== DARS (Aspartate--tRNA ligase, cytoplasmic) in Gallus gallus ==

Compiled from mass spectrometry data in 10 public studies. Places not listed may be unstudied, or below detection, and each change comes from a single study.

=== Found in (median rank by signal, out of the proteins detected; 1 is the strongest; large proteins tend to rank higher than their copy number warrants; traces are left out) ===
* bursa of Fabricius (Gallus gallus with Reticuloendotheliosis virus) — rank 260 of 5600 (1 study)
* brain — rank 280 of 6300 (1 study)
* midbrain — rank 360 of 5800 (1 study)
* DT40 cells — rank 350 of 5100 (2 studies, 240 to 450)
* chondrogenic micromass culture — rank 410 of 5900 (1 study)
* embryonic fibroblasts — rank 280 of 2300 (1 study)
* skeletal muscle — rank 350 of 1000 (1 study)
* liver — rank 710 of 3300 (2 studies, 450 to 960)
* breast muscle — rank 510 of 1300 (1 study)

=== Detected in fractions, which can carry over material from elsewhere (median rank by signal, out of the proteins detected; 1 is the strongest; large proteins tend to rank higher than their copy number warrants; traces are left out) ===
* DT40 cells, chromatin — rank 830 of 4200 (1 study)